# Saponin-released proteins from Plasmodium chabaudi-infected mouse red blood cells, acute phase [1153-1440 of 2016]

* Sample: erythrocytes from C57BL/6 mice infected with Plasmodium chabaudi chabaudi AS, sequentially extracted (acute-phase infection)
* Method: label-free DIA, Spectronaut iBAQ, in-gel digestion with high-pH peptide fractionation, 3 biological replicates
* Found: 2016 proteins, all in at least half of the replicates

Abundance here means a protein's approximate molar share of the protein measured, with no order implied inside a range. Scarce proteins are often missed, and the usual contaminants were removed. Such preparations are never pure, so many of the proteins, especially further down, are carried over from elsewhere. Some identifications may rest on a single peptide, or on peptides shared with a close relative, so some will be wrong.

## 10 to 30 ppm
* Aars1 – Alanine--tRNA ligase, cytoplasmic from Mus musculus
* Abcc1 – Multidrug resistance-associated protein 1 from Mus musculus
* Acad8 – Isobutyryl-CoA dehydrogenase, mitochondrial from Mus musculus
* Acsf3 – Malonate--CoA ligase ACSF3, mitochondrial from Mus musculus
* Acsl4 – Long-chain-fatty-acid--CoA ligase 4 from Mus musculus
* Agfg1 – Arf-GAP domain and FG repeat-containing protein 1 from Mus musculus
* Agfg2 – Arf-GAP domain and FG repeat-containing protein 2 from Mus musculus
* Ahsa1 – Activator of 90 kDa heat shock protein ATPase homolog 1 from Mus musculus
* Akr1c6 – Estradiol 17 beta-dehydrogenase 5 from Mus musculus
* Aldh16a1 – Aldehyde dehydrogenase family 16 member A1 from Mus musculus
* Aldh6a1 – Methylmalonate-semialdehyde/malonate-semialdehyde dehydrogenase [acylating], mitochondrial from Mus musculus
* Ampd3 – AMP deaminase 3 from Mus musculus
* Amy1 – Alpha-amylase 1 from Mus musculus
* Anxa4 – Annexin A4 from Mus musculus
* Ap1m1 – AP-1 complex subunit mu-1 from Mus musculus
* Arhgap1 – Rho GTPase-activating protein 1 from Mus musculus
* Asah1 – Acid ceramidase from Mus musculus
* Atl1 – Atlastin-1 from Mus musculus
* Cars1 – Cysteine--tRNA ligase, cytoplasmic from Mus musculus
* Ccndbp1 – Cyclin-D1-binding protein 1 from Mus musculus
* Clint1 – Clathrin interactor 1 from Mus musculus
* Crip2 – Cysteine-rich protein 2 from Mus musculus
* Csnk2a1 – Casein kinase II subunit alpha from Mus musculus
* Csrp1 – Cysteine and glycine-rich protein 1 from Mus musculus
* Ctsc – Dipeptidyl peptidase 1 from Mus musculus
* Cul1 – Cullin-1 from Mus musculus
* Cul3 – Cullin-3 from Mus musculus
* Ddx19a – ATP-dependent RNA helicase DDX19A from Mus musculus
* Dera – Deoxyribose-phosphate aldolase from Mus musculus
* Dguok – Deoxyguanosine kinase, mitochondrial from Mus musculus
* Dlg1 – Disks large homolog 1 from Mus musculus
* Dnaja2 – DnaJ homolog subfamily A member 2 from Mus musculus
* Dnaja4 – DnaJ homolog subfamily A member 4 from Mus musculus
* Eef1e1 – Eukaryotic translation elongation factor 1 epsilon-1 from Mus musculus
* Ehd3 – EH domain-containing protein 3 from Mus musculus
* Ehd4 – EH domain-containing protein 4 from Mus musculus
* Eif1ax – Eukaryotic translation initiation factor 1A, X-chromosomal from Mus musculus
* Eif3l – Eukaryotic translation initiation factor 3 subunit L from Mus musculus
* Elavl1 – ELAV-like protein 1 from Mus musculus
* Ergic3 – Endoplasmic reticulum-Golgi intermediate compartment protein 3 from Mus musculus
* Ezr – Ezrin from Mus musculus
* Fahd2a – Oxaloacetate tautomerase Fahd2a, mitochondrial from Mus musculus
* Fat4 – Protocadherin Fat 4 from Mus musculus
* FEN1 – Flap endonuclease 1 from Plasmodium chabaudi
* Fmr1 – Fragile X messenger ribonucleoprotein 1 from Mus musculus
* Fn1 – Fibronectin from Mus musculus
* Fxr1 – RNA-binding protein FXR1 from Mus musculus
* Gba1 – Lysosomal acid glucosylceramidase from Mus musculus
* Gde1 – Glycerophosphodiester phosphodiesterase 1 from Mus musculus
* Glipr2 – Golgi-associated plant pathogenesis-related protein 1 from Mus musculus
* Glul – Glutamine synthetase from Mus musculus
* Golt1b – Vesicle transport protein GOT1B from Mus musculus
* Gstm5 – Glutathione S-transferase Mu 5 from Mus musculus
* Gstz1 – Maleylacetoacetate isomerase from Mus musculus
* Gtpbp2 – GTP-binding protein 2 from Mus musculus
* Hdhd5 – Haloacid dehalogenase-like hydrolase domain-containing 5 from Mus musculus
* Hint2 – Adenosine 5'-monophosphoramidase HINT2 from Mus musculus
* Hnrnpd – Heterogeneous nuclear ribonucleoprotein D0 from Mus musculus
* Hnrnpu – Heterogeneous nuclear ribonucleoprotein U from Mus musculus
* Hpx – Hemopexin from Mus musculus
* Htra2 – Serine protease HTRA2, mitochondrial from Mus musculus
* Idh1 – Isocitrate dehydrogenase [NADP] cytoplasmic from Mus musculus
* Ifi30 – Gamma-interferon-inducible lysosomal thiol reductase from Mus musculus
* Ifit1 – Antiviral innate immune response effector IFIT1 from Mus musculus
* Impa2 – Inositol monophosphatase 2 from Mus musculus
* Inhca – Inhibitor of carbonic anhydrase from Mus musculus
* Itga4 – Integrin alpha-4 from Mus musculus
* Kif5b – Kinesin-1 heavy chain from Mus musculus
* Lcp1 – Plastin-2 from Mus musculus
* Lgals3 – Galectin-3 from Mus musculus
* Lias – Lipoyl synthase, mitochondrial from Mus musculus
* Lypla1 – Acyl-protein thioesterase 1 from Mus musculus
* Mbnl1 – Muscleblind-like protein 1 from Mus musculus
* Mccc2 – Methylcrotonoyl-CoA carboxylase beta chain, mitochondrial from Mus musculus
* Memo1 – Protein MEMO1 from Mus musculus
* Mob4 – MOB-like protein phocein from Mus musculus
* Mpo – Myeloperoxidase from Mus musculus
* Mrpl12 – Large ribosomal subunit protein bL12m from Mus musculus
* Mrpl13 – Large ribosomal subunit protein uL13m from Mus musculus
* Mrpl22 – Large ribosomal subunit protein uL22m from Mus musculus
* Mrpl46 – Large ribosomal subunit protein mL46 from Mus musculus
* Mrpl58 – Large ribosomal subunit protein mL62 from Mus musculus
* Mrps15 – Small ribosomal subunit protein uS15m from Mus musculus
* Mrps22 – Small ribosomal subunit protein mS22 from Mus musculus
* Mrps26 – Small ribosomal subunit protein mS26 from Mus musculus
* Mrps30 – Large ribosomal subunit protein mL65 from Mus musculus
* Mtpap – Poly(A) RNA polymerase, mitochondrial from Mus musculus
* Mtrf1l – Peptide chain release factor 1-like, mitochondrial from Mus musculus
* Myo1g – Unconventional myosin-Ig from Mus musculus
* Ncaph – Condensin complex subunit 2 from Mus musculus
* Ndufaf5 – Arginine-hydroxylase NDUFAF5, mitochondrial from Mus musculus
* Necap2 – Adaptin ear-binding coat-associated protein 2 from Mus musculus
* Nipsnap1 – Protein NipSnap homolog 1 from Mus musculus
* Nln – Neurolysin, mitochondrial from Mus musculus
* Nme6 – Nucleoside diphosphate kinase 6 from Mus musculus
* Npepps – Puromycin-sensitive aminopeptidase from Mus musculus
* Npm1 – Nucleophosmin from Mus musculus
* Oxsr1 – Serine/threonine-protein kinase OSR1 from Mus musculus
* Pacs1 – Phosphofurin acidic cluster sorting protein 1 from Mus musculus
* Pcbp2 – Poly(rC)-binding protein 2 from Mus musculus
* PCHAS_0105800 – polypyrimidine tract-binding protein, putative from Plasmodium chabaudi
* PCHAS_0105900 – conserved Plasmodium protein, unknown function from Plasmodium chabaudi
* PCHAS_0110800 – lsm12, putative from Plasmodium chabaudi
* PCHAS_0113100 – major facilitator superfamily-related transporter, putative from Plasmodium chabaudi
* PCHAS_0200011 – PIR protein from Plasmodium chabaudi
* PCHAS_0200051 – conserved Plasmodium protein, unknown function from Plasmodium chabaudi
* PCHAS_0200700 – UMP-CMP kinase, putative from Plasmodium chabaudi
* PCHAS_0203600 – conserved Plasmodium protein, unknown function from Plasmodium chabaudi
* PCHAS_0209000 – ubiquitin carboxyl-terminal hydrolase, putative from Plasmodium chabaudi
* PCHAS_0213100 – Plasmodium exported protein, unknown function from Plasmodium chabaudi
* PCHAS_0213700 – fam-a protein from Plasmodium chabaudi
* PCHAS_0302400 – fam-a protein from Plasmodium chabaudi
* PCHAS_0308700 – conserved protein, unknown function from Plasmodium chabaudi
* PCHAS_0310200 – ras-related protein Rab-5A, putative from Plasmodium chabaudi
* PCHAS_0404900 – protein dopey homolog, putative from Plasmodium chabaudi
* PCHAS_0407600 – activator of Hsp90 ATPase, putative from Plasmodium chabaudi
* PCHAS_0408000 – splicing factor 3B subunit 1, putative from Plasmodium chabaudi
* PCHAS_0417300 – conserved Plasmodium protein, unknown function from Plasmodium chabaudi
* PCHAS_0417700 – ubiquitin specific protease, putative from Plasmodium chabaudi
* PCHAS_0501400 – DNA polymerase delta catalytic subunit, putative from Plasmodium chabaudi
* PCHAS_0501500 – rhoptry neck protein 12, putative from Plasmodium chabaudi
* PCHAS_0503300 – eukaryotic translation initiation factor subunit eIF2A, putative from Plasmodium chabaudi
* PCHAS_0512500 – rRNA-processing protein EBP2, putative from Plasmodium chabaudi
* PCHAS_0512900 – merozoite TRAP-like protein, putative from Plasmodium chabaudi
* PCHAS_0517600 – bromodomain protein 1, putative from Plasmodium chabaudi
* PCHAS_0520200 – pyruvate kinase 2, putative from Plasmodium chabaudi
* PCHAS_0603400 – nuclear export mediator factor NEMF, putative from Plasmodium chabaudi
* PCHAS_0606200 – targeted glyoxalase II, putative from Plasmodium chabaudi
* PCHAS_0606400 – conserved protein, unknown function from Plasmodium chabaudi
* PCHAS_0615200 – conserved Plasmodium protein, unknown function from Plasmodium chabaudi
* PCHAS_0621400 – rhoptry-associated leucine zipper-like protein 1, putative from Plasmodium chabaudi
* PCHAS_0625300 – fam-a protein from Plasmodium chabaudi
* PCHAS_0707200 – alpha/beta hydrolase, putative from Plasmodium chabaudi
* PCHAS_0707500 – methyltransferase, putative from Plasmodium chabaudi
* PCHAS_0708500 – OTU domain-containing protein, putative from Plasmodium chabaudi
* PCHAS_0710100 – conserved Plasmodium protein, unknown function from Plasmodium chabaudi
* PCHAS_0710500 – conserved Plasmodium protein, unknown function from Plasmodium chabaudi
* PCHAS_0710600 – adrenodoxin reductase, putative from Plasmodium chabaudi
* PCHAS_0719700 – phosphatidylglycerophosphate synthase, putative from Plasmodium chabaudi
* PCHAS_0721400 – zinc finger protein, putative from Plasmodium chabaudi
* PCHAS_0726700 – GTP:AMP phosphotransferase, putative from Plasmodium chabaudi
* PCHAS_0727500 – histone acetyltransferase, putative from Plasmodium chabaudi
* PCHAS_0802200 – methyltransferase, putative from Plasmodium chabaudi
* PCHAS_0802600 – HECT-type E3 ubiquitin ligase UT, putative from Plasmodium chabaudi
* PCHAS_0806400 – CCR4 domain-containing protein 4, putative from Plasmodium chabaudi
* PCHAS_0810900 – exoribonuclease, putative from Plasmodium chabaudi
* PCHAS_0812200 – cytosolic Fe-S cluster assembly factor NBP35, putative from Plasmodium chabaudi
* PCHAS_0812300 – DNA primase large subunit, putative from Plasmodium chabaudi
* PCHAS_0813800 – SAP domain-containing protein, putative from Plasmodium chabaudi
* PCHAS_0814600 – conserved protein, unknown function from Plasmodium chabaudi
* PCHAS_0815500 – phospholipid or glycerol acyltransferase, putative from Plasmodium chabaudi
* PCHAS_0816500 – ribonuclease H2 subunit C, putative from Plasmodium chabaudi
* PCHAS_0825500 – thiamine pyrophosphokinase, putative from Plasmodium chabaudi
* PCHAS_0828400 – fumarate hydratase, putative from Plasmodium chabaudi
* PCHAS_0838100 – fam-a protein from Plasmodium chabaudi
* PCHAS_0901600 – chromatin remodeling protein, putative from Plasmodium chabaudi
* PCHAS_0906900 – pre-mRNA-processing factor 6, putative from Plasmodium chabaudi
* PCHAS_0910900 – GTPase-activating protein, putative from Plasmodium chabaudi
* PCHAS_0914600 – haloacid dehalogenase-like hydrolase, putative from Plasmodium chabaudi
* PCHAS_0919600 – golgi protein 2, putative from Plasmodium chabaudi
* PCHAS_0926700 – fam-d protein from Plasmodium chabaudi
* PCHAS_0927800 – major facilitator superfamily-related transporter, putative from Plasmodium chabaudi
* PCHAS_0929600 – ubiquitin-like protein, putative from Plasmodium chabaudi
* PCHAS_1001400 – conserved Plasmodium protein, unknown function from Plasmodium chabaudi
* PCHAS_1008600 – protein phosphatase PPM1, putative from Plasmodium chabaudi
* PCHAS_1012400 – histone-binding protein RBBP7, putative from Plasmodium chabaudi
* PCHAS_1021500 – conserved Plasmodium protein, unknown function from Plasmodium chabaudi
* PCHAS_1023300 – surface protein P113, putative from Plasmodium chabaudi
* PCHAS_1031300 – mini-chromosome maintenance complex-binding protein, putative from Plasmodium chabaudi
* PCHAS_1034000 – DNA damage-inducible protein 1, putative from Plasmodium chabaudi
* PCHAS_1041900 – fam-a protein from Plasmodium chabaudi
* PCHAS_1108100 – single-stranded DNA-binding protein, putative from Plasmodium chabaudi
* PCHAS_1113800 – ribose-5-phosphate isomerase, putative from Plasmodium chabaudi
* PCHAS_1118200 – acyl-CoA synthetase, putative from Plasmodium chabaudi
* PCHAS_1123000 – SNF2 helicase, putative from Plasmodium chabaudi
* PCHAS_1124300 – conserved Plasmodium protein, unknown function from Plasmodium chabaudi
* PCHAS_1127800 – amino acid transporter AAT1, putative from Plasmodium chabaudi
* PCHAS_1131500 – NLI interacting factor-like phosphatase, putative from Plasmodium chabaudi
* PCHAS_1131900 – conserved Plasmodium protein, unknown function from Plasmodium chabaudi
* PCHAS_1138700 – bifunctional polynucleotide phosphatase/kinase, putative from Plasmodium chabaudi
* PCHAS_1138900 – polyubiquitin binding protein, putative from Plasmodium chabaudi
* PCHAS_1145000 – conserved protein, unknown function from Plasmodium chabaudi
* PCHAS_1145500 – tryptophan-rich protein from Plasmodium chabaudi
* PCHAS_1146900 – fam-a protein from Plasmodium chabaudi
* PCHAS_1201800 – conserved Plasmodium protein, unknown function from Plasmodium chabaudi
* PCHAS_1202900 – U5 small nuclear ribonucleoprotein component, putative from Plasmodium chabaudi
* PCHAS_1205800 – PPPDE peptidase, putative from Plasmodium chabaudi
* PCHAS_1219300 – conserved protein, unknown function from Plasmodium chabaudi
* PCHAS_1222300 – cell division cycle ATPase, putative from Plasmodium chabaudi
* PCHAS_1223100 – plasmepsin X, putative from Plasmodium chabaudi
* PCHAS_1224800 – DnaJ protein, putative from Plasmodium chabaudi
* PCHAS_1225600 – serine/threonine protein kinase, FIKK family from Plasmodium chabaudi
* PCHAS_1228600 – periodic tryptophan protein 2, putative from Plasmodium chabaudi
* PCHAS_1232100 – ubiquitin carboxyl-terminal hydrolase 2, putative from Plasmodium chabaudi
* PCHAS_1235100 – FoP domain-containing protein, putative from Plasmodium chabaudi
* PCHAS_1236900 – ATP-dependent RNA helicase DDX1, putative from Plasmodium chabaudi
* PCHAS_1240200 – zinc finger protein, putative from Plasmodium chabaudi
* PCHAS_1302400 – fam-a protein from Plasmodium chabaudi
* PCHAS_1303200 – fam-a protein from Plasmodium chabaudi
* PCHAS_1303800 – bromodomain protein 4, putative from Plasmodium chabaudi
* PCHAS_1304800 – vacuole membrane protein 1, putative from Plasmodium chabaudi
* PCHAS_1305800 – DNA primase small subunit, putative from Plasmodium chabaudi
* PCHAS_1310000 – Sec7 domain-containing protein ARFGEF, putative from Plasmodium chabaudi
* PCHAS_1317900 – acetyl-CoA acetyltransferase, putative from Plasmodium chabaudi
* PCHAS_1325000 – chabaupain 1 from Plasmodium chabaudi
* PCHAS_1330700 – fam-a protein from Plasmodium chabaudi
* PCHAS_1334100 – protein phosphatase containing kelch-like domains, putative from Plasmodium chabaudi
* PCHAS_1336700 – zinc finger protein, putative from Plasmodium chabaudi
* PCHAS_1347600 – ribose-phosphate pyrophosphokinase, putative from Plasmodium chabaudi
* PCHAS_1351400 – Qa-SNARE protein, putative from Plasmodium chabaudi
* PCHAS_1358100 – exosome complex component RRP42, putative from Plasmodium chabaudi
* PCHAS_1360300 – myosin A, putative from Plasmodium chabaudi
* PCHAS_1361500 – U4/U6 small nuclear ribonucleoprotein PRP4, putative from Plasmodium chabaudi
* PCHAS_1361900 – zinc finger protein, putative from Plasmodium chabaudi
* PCHAS_1363000 – ubiquitin-conjugating enzyme E2, putative from Plasmodium chabaudi
* PCHAS_1363300 – conserved Plasmodium protein, unknown function from Plasmodium chabaudi
* PCHAS_1407300 – U1 small nuclear ribonucleoprotein A, putative from Plasmodium chabaudi
* PCHAS_1416200 – exportin-T, putative from Plasmodium chabaudi
* PCHAS_1416900 – choline-phosphate cytidylyltransferase, putative from Plasmodium chabaudi
* PCHAS_1426400 – protein KIC7, putative from Plasmodium chabaudi
* PCHAS_1427800 – histone-arginine methyltransferase CARM1, putative from Plasmodium chabaudi
* PCHAS_1429100 – ABC1 family, putative from Plasmodium chabaudi
* PCHAS_1431600 – W2 domain-containing protein, putative from Plasmodium chabaudi
* PCHAS_1440300 – phospholipid-transporting ATPase, putative from Plasmodium chabaudi
* PCHAS_1451400 – conserved Plasmodium protein, unknown function from Plasmodium chabaudi
* PCHAS_1451700 – splicing factor 3B subunit 3, putative from Plasmodium chabaudi
* PCHAS_1453900 – SUMO-activating enzyme subunit 2, putative from Plasmodium chabaudi
* PCHAS_1456000 – AP2 domain transcription factor, putative from Plasmodium chabaudi
* PCHAS_1459700 – N-alpha-acetyltransferase 15, NatA auxiliary subunit, putative from Plasmodium chabaudi
* PCHAS_1461300 – ankyrin-repeat protein, putative from Plasmodium chabaudi
* PCHAS_1465800 – translation initiation factor eIF-2B subunit beta, putative from Plasmodium chabaudi
* Pdpr – Pyruvate dehydrogenase phosphatase regulatory subunit, mitochondrial from Mus musculus
* Pepd – Xaa-Pro dipeptidase from Mus musculus
* Pf4 – Platelet factor 4 from Mus musculus
* Pgam1 – Phosphoglycerate mutase 1 from Mus musculus
* Pik3c2a – Phosphatidylinositol 4-phosphate 3-kinase C2 domain-containing subunit alpha from Mus musculus
* Pip5k1a – Phosphatidylinositol 4-phosphate 5-kinase type-1 alpha from Mus musculus
* Pithd1 – PITH domain-containing protein 1 from Mus musculus
* Plaa – Phospholipase A-2-activating protein from Mus musculus
* Pof1b – Protein POF1B from Mus musculus
* Ppid – Peptidyl-prolyl cis-trans isomerase D from Mus musculus
* Ppp1cb – Serine/threonine-protein phosphatase PP1-beta catalytic subunit from Mus musculus
* Ppp6c – Serine/threonine-protein phosphatase 6 catalytic subunit from Mus musculus
* Ppt1 – Palmitoyl-protein thioesterase 1 from Mus musculus
* Prpsap1 – Phosphoribosyl pyrophosphate synthase-associated protein 1 from Mus musculus
* Psme3 – Proteasome activator complex subunit 3 from Mus musculus
* Ptbp1 – Polypyrimidine tract-binding protein 1 from Mus musculus
* Ptges2 – Prostaglandin E synthase 2 from Mus musculus
* Ptgr2 – Prostaglandin reductase 2 from Mus musculus
* Pzp – Pregnancy zone protein from Mus musculus
* Rab4b – Ras-related protein Rab-4B from Mus musculus
* Rangap1 – Ran GTPase-activating protein 1 from Mus musculus
* Rbm3 – RNA-binding protein 3 from Mus musculus
* Rdh14 – Retinol dehydrogenase 14 from Mus musculus
* Rpl32 – Large ribosomal subunit protein eL32 from Mus musculus
* Rtcb – RNA-splicing ligase RtcB homolog from Mus musculus
* Ruvbl1 – RuvB-like 1 from Mus musculus
* Sar1b – Small COPII coat GTPase SAR1B from Mus musculus
* Sec31a – Protein transport protein Sec31A from Mus musculus
* Septin11 – Septin-11 from Mus musculus
* Septin7 – Septin-7 from Mus musculus
* Serhl – Serine hydrolase-like protein from Mus musculus
* Serpina1b – Alpha-1-antitrypsin 1-2 from Mus musculus
* Serpina3k – Serine protease inhibitor A3K from Mus musculus
* Serpinb13 – Serpin B13 from Mus musculus
* Sfn – 14-3-3 protein sigma from Mus musculus
* Srm – Spermidine synthase from Mus musculus
* Srsf1 – Serine/arginine-rich splicing factor 1 from Mus musculus
* Ssbp1 – Single-stranded DNA-binding protein, mitochondrial from Mus musculus
* St13 – Hsc70-interacting protein from Mus musculus
* Taok3 – Serine/threonine-protein kinase TAO3 from Mus musculus
* Tardbp – TAR DNA-binding protein 43 from Mus musculus
* Thg1l – Probable tRNA(His) guanylyltransferase from Mus musculus
* Tm7sf3 – Transmembrane 7 superfamily member 3 from Mus musculus
* Tollip – Toll-interacting protein from Mus musculus
* Tpp1 – Tripeptidyl-peptidase 1 from Mus musculus
* Trmu – Mitochondrial tRNA-specific 2-thiouridylase 1 from Mus musculus
* Ttll12 – Tubulin--tyrosine ligase-like protein 12 from Mus musculus
* Twf1 – Twinfilin-1 from Mus musculus
* Txnrd1 – Thioredoxin reductase 1, cytoplasmic from Mus musculus
* Ube2i – SUMO-conjugating enzyme UBC9 from Mus musculus
* Ubr4 – E3 ubiquitin-protein ligase UBR4 from Mus musculus
* Uqcc1 – Ubiquinol-cytochrome c reductase complex assembly factor 1 from Mus musculus
* Usp7 – Ubiquitin carboxyl-terminal hydrolase 7 from Mus musculus
* Vars2 – Valine--tRNA ligase, mitochondrial from Mus musculus
* Vps26a – Vacuolar protein sorting-associated protein 26A from Mus musculus
* Vta1 – Vacuolar protein sorting-associated protein VTA1 homolog from Mus musculus
* Wars1 – Tryptophan--tRNA ligase, cytoplasmic from Mus musculus